== ATP-binding cassette family ATPase (KRE30) in Candida albicans ==

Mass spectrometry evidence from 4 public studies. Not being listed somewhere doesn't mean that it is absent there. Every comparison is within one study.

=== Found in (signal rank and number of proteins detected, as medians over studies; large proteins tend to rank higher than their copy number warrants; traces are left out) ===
- cultured cells — #280 of 3800 (2 studies, 250 to 300)
- bone marrow-derived macrophages (Mus musculus with Candida albicans) — #1200 of 9300 (1 study)

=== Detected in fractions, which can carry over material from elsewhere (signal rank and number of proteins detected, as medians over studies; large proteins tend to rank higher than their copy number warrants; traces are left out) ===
- cultured cells, mitochondria — #280 of 2000 (1 study)

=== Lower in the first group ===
- Candida albicans SC5314 cells; Lee medium vs YNB minimal medium: 2.3x (n=4)